**Mus musculus Ighv1-15, Immunoglobulin heavy variable 1-15**

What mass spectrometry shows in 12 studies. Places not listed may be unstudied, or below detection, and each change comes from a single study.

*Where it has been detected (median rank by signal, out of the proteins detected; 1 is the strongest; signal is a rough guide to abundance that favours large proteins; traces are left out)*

• blood plasma; no. 190 of 700 (6 studies, 110 to 420)
• blood plasma (Mus musculus with Candida albicans); no. 180 of 300 (1 study)
• bloodstream-form parasites (Trypanosoma brucei brucei with Mus musculus); no. 2400 of 5300 (1 study)
• heart left ventricle; no. 3300 of 5100 (1 study)
• liver; no. 4100 of 7400 (2 studies, 4000 to 4200)
• kidney glomerulus; no. 4700 of 8800 (1 study)
• spleen; no. 4900 of 8300 (1 study)

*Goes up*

• 12 days after Trypanosoma brucei brucei infection vs before infection, in control Black mice — blood plasma of C57BL/6 (Black) mice — 2.9-fold (n=3)
• 12 days after Trypanosoma brucei brucei infection vs before infection, in haptoglobin-knockout mice — blood plasma of haptoglobin-knockout mice — 4.6-fold (n=3)
• anti-THSD7A IgG vs control IgG, in wild-type mice — isolated glomeruli of mice — 2.3-fold (n=7)